Rgs3, Regulator of G-protein signaling 3 in Mus musculus

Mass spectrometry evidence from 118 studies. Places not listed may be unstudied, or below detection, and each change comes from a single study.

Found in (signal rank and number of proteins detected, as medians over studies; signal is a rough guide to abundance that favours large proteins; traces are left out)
- activated T cells; no. 350 of 2300 (1 study)
- quadriceps muscle; no. 540 of 4000 (1 study)
- pericytes; no. 1100 of 5000 (1 study)
- natural killer cells; no. 1600 of 4600 (2 studies, 1100 to 2100)
- dorsal root ganglion; no. 2200 of 7900 (3 studies, 1200 to 2200)
- spinal cord macrophages; no. 2300 of 8400 (1 study)
- activated splenocytes; no. 1900 of 5000 (1 study)
- CD4+ T cells; no. 2300 of 7100 (5 studies, 1800 to 2600)
- blood myeloid cells; no. 2200 of 6000 (1 study)
- subcutaneous white adipose tissue; no. 2300 of 6100 (1 study)
- spleen T cells; no. 1800 of 3300 (1 study)
- glomeruli; no. 3100 of 9700 (1 study)
- thalamus; no. 3000 of 8800 (1 study)
- induced regulatory T cells; no. 2000 of 3800 (1 study)
- lymph node T cells; no. 2700 of 7000 (1 study)
- kidney glomerulus; no. 3100 of 8800 (1 study)
- naive CD4+ T cells; no. 2200 of 4200 (2 studies, 1700 to 2700)
- Th17 cells; no. 2700 of 6000 (1 study)
- stomach; no. 2900 of 7100 (1 study)
- splenic red pulp macrophages; no. 2800 of 6400 (1 study)
- sciatic nerve; no. 2900 of 6700 (4 studies, 2400 to 4100)
- naive CD8+ T cells; no. 2400 of 4700 (2 studies, 1700 to 3100)
- CD8+ T cells; no. 3100 of 6900 (8 studies, middle half 2600 to 3200)
- primary neurons; no. 3600 of 9200 (1 study)
- activated CD4+ T cells; no. 2600 of 4600 (2 studies, 1900 to 3200)
- gonadal adipose tissue; no. 3000 of 6400 (1 study)
- large intestine; no. 3200 of 7300 (1 study)
- small intestine; no. 2800 of 5200 (1 study)
- liver endothelial cells; no. 2500 of 4100 (1 study)
- midbrain; no. 2800 of 5100 (1 study)
- inhibitory forebrain neurons; no. 2500 of 3800 (1 study)
- embryo head; no. 3400 of 7400 (1 study)
- striatum; no. 3200 of 6500 (3 studies, 2300 to 4500)
- glomerular endothelial cells; no. 2600 of 4000 (1 study)
- skeletal muscle; no. 2900 of 4600 (1 study)
- spleen; no. 3900 of 8200 (6 studies, 2300 to 5700)
- colon epithelial cells; no. 3700 of 7300 (2 studies, 3500 to 4000)
- cerebellum; no. 3600 of 6700 (4 studies, 2300 to 4900)
- hypothalamus; no. 3500 of 6300 (1 study)
- peritoneal macrophages; no. 3700 of 6800 (1 study)
- lung fibroblasts; no. 3800 of 7100 (1 study)
- bEnd.3 cells; no. 3400 of 5600 (1 study)
- liver; no. 3800 of 6900 (2 studies, 2000 to 5600)
- cytotoxic T cells; no. 3700 of 6700 (4 studies, 2800 to 4100)
- glomerulus; no. 3900 of 7400 (2 studies, 3000 to 4900)
- forebrain; no. 4000 of 7600 (1 study)
- heart; no. 3200 of 4600 (1 study)
- microglia; no. 4000 of 7400 (3 studies, 2900 to 5900)
- embryonic fibroblasts; no. 4000 of 6700 (1 study)
- B cells; no. 4200 of 7500 (1 study)
- colon epithelium (Mus musculus with Citrobacter rodentium); no. 4000 of 6300 (1 study)
- brain endothelial cells; no. 4100 of 6400 (2 studies, 3800 to 4500)
- lung; no. 4300 of 7000 (5 studies, 2200 to 5500)
- thymus; no. 4600 of 8000 (1 study)
- bone marrow inflammatory monocytes; no. 4200 of 6700 (1 study)
- T cells; no. 4100 of 6100 (3 studies, 2600 to 4200)
- cortical neurons; no. 4800 of 8600 (1 study)
- MutuDC cells; no. 4200 of 6400 (1 study)
- MIN6 cells; no. 4800 of 8300 (1 study)
- fibroblasts; no. 4700 of 7900 (1 study)
- ovary; no. 4700 of 7900 (1 study)
- brain; no. 4700 of 7700 (6 studies, 1500 to 5100)
- testis; no. 5300 of 9600 (2 studies, 4700 to 5900)
- thoracic aorta; no. 4800 of 7900 (1 study)
- neuroblastoma tumor; no. 4900 of 8200 (2 studies, 4300 to 5600)
- liver sinusoidal endothelial cells; no. 4400 of 6500 (1 study)
- Th2 cells; no. 4700 of 7100 (1 study)
- intestine; no. 5000 of 8000 (1 study)
- bone marrow-derived macrophages; no. 5000 of 7800 (1 study)
- B16-F10 cells; no. 4900 of 7400 (1 study)
- hippocampus; no. 4700 of 6800 (3 studies, 3400 to 5100)
- ML-1 cells; no. 4800 of 7100 (1 study)
- subcutaneous adipose tissue; no. 5400 of 8700 (1 study)
- visceral adipose tissue; no. 5700 of 8700 (1 study)
- retina; no. 5400 of 7700 (1 study)
- hepatoma cells; no. 5900 of 8600 (1 study)
- cerebral cortex; no. 5900 of 8600 (1 study)

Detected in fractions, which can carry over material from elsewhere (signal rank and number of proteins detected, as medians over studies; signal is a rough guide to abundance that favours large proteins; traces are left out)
- brain and spinal cord, myelin; no. 1200 of 4400 (1 study)

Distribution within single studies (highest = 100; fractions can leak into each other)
- subcutaneous white adipose tissue 100, lung 74, spleen 66, brain 63, down to kidney 17
- dorsal root ganglion 100, sciatic nerve 55, dorsal spinal cord 31
- olfactory bulb 100, cerebellum 87, striatum 77, tectum 72, down to hippocampus 38

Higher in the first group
- anti-IgM (40 h) vs naive [B cells purified from lymph nodes of adult C57BL/6 mice]: 2.3× (n=3)
- anti-IgM + anti-CD40 (40 h) vs naive [B cells purified from lymph nodes of adult C57BL/6 mice]: 1.9× (n=3)
- GATA-2 -77 enhancer mutant vs wild type [FACS-sorted blood progenitor cells from mice]: 1.8× (n=3)
- Compound 27 Elovl1 inhibitor (5 days) vs vehicle [cytoplasmic fraction of bone marrow cells from INR leukemic mice co-cultured with bone marrow endothelial cells]: 2× (n=3)
- LPS (24 h) vs untreated, in wild type cells [immortalized adult-derived mouse microglial (IMG) cells]: 2.1× (n=3)
- LPS (24 h) vs untreated, in Kdm5b knockout cells [immortalized adult-derived mouse microglial (IMG) cells]: 3× (n=3)
- 32 °C vs 37 °C, both in 350 mOsm/l medium [quiescent primary lung fibroblasts from mice, grown to confluence in culture]: 1.9× (n=2)
- Ndufs4 knockout vs non-targeting control [allograft tumors of mouse melanoma cells grown in C57BL/6 mice]: 1.3× (n=4)
- 4 weeks vs 1 week of age [spleen of C57BL/6J mice]: 2.7× (n=10)

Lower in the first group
- activated vs naive [primary B cells from mouse lymph nodes]: quantified only in Naive (n=3)
- TLR9 ligand added vs none, in wild-type B cells stimulated with anti-IgM and anti-CD40 [splenic CD23+ B cells from mice, purified and stimulated in vitro]: 2.5× (n=4)
- TLR9 ligand added vs none, in Rock1 knockout B cells stimulated with anti-IgM and anti-CD40 [splenic CD23+ B cells from mice, purified and stimulated in vitro]: 2.4× (n=4)
- anti-CD40 + IL-4 (40 h) vs naive [B cells purified from lymph nodes of adult C57BL/6 mice]: quantified only in naive (n=3)
- 4 weeks vs 1 week of age [brain of C57BL/6J mice]: 1.5× (n=9)
- CD3/CD28 activation for 48 h vs non-stimulated, empty vector [primary CD4+ T cells from mice transduced with an empty vector]: 1.8× (n=4)
- wild-type C. rodentium-attached cells (6 dpi) vs uninfected [EpCAM+ colonic epithelial cells sorted from distal colon of C57BL/6 mice]: 1.6× (n=3)
- CRM12 C. rodentium-attached cells (6 dpi) vs uninfected [EpCAM+ colonic epithelial cells sorted from distal colon of C57BL/6 mice]: 1.5× (n=3)
- wild-type Citrobacter rodentium infection vs uninfected [intestinal epithelial cells isolated from the colon of mice]: 1.4× (n=2)

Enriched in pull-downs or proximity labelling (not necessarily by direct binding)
- Advillin-Cre TurboID vs Cre-negative control, both given biotin water [streptavidin pull-downs from plantar paw skin of adult mice fed biotin water]: quantified only in TurboID peripheral terminals (n=9)

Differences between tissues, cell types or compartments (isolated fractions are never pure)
- cerebellum vs frontal cortex [Mus musculus]: 1.9× higher (n=8)
- dorsal spinal cord vs dorsal root ganglia [Mus musculus]: 3.2× lower (n=6)
- kidney vs brain [Mus musculus]: 3.2× lower (n=2)
- liver vs brain [Mus musculus]: 3.3× lower (n=2)
- pDC vs cDC2 [Mus musculus]: 6.5× lower (n=4)
- podocytes vs endothelial cells [Mus musculus]: quantified only in endothelial (n=5)

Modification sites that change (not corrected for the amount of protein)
- S589 phosphorylation (Q9DC04): quizartinib (24 h) vs untreated [mouse Ba/F3 cells expressing FLT3-ITD with the insertion in the juxtamembrane domain]: 1.7× lower (n=4)
- S712 phosphorylation (Q9DC04): Ybx1 shRNA knockdown vs non-targeting shRNA [mouse Ba/F3 pro-B cells expressing JAK2 V617F]: 2.7× lower (n=4)
- S712 phosphorylation (Q9DC04): full-length Fgfr2 overexpression vs GFP [mouse NMuMG mammary epithelial cells stably expressing the indicated construct]: 1.5× higher (n=4)
- S712 phosphorylation (Q9DC04): Fgfr2 lacking exon 18 overexpression vs GFP [mouse NMuMG mammary epithelial cells stably expressing the indicated construct]: 2× higher (n=4)
- S812 phosphorylation (Q9DC04): dexamethasone vs untreated, both insulin-stimulated [mouse 3T3-L1 adipocytes differentiated in culture]: 3.1× higher (n=4)
- S812 phosphorylation (Q9DC04): dexamethasone vs untreated, both unstimulated [mouse 3T3-L1 adipocytes differentiated in culture]: 3.4× higher (n=4)
- S812 phosphorylation (Q9DC04): high KCl (56 mM, 5 min) vs low KCl (5.6 mM, 5 min) [cultured hippocampal neurons from mouse embryos (DIV21)]: 2.2× lower (n=4)